# GSTA4 (Glutathione S-transferase), Canis lupus [A0A5F4CZ84]

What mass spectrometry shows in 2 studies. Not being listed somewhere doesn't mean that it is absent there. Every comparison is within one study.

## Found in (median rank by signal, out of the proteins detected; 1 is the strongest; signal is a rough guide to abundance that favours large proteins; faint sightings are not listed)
endothelial colony-forming cells	#450 of 7200 (1 study)
SI-6 cells (Canis lupus familiaris with Influenza A virus)	#550 of 1300 (1 study)
MDCK cells (Canis lupus familiaris with Influenza A virus)	#590 of 1300 (1 study)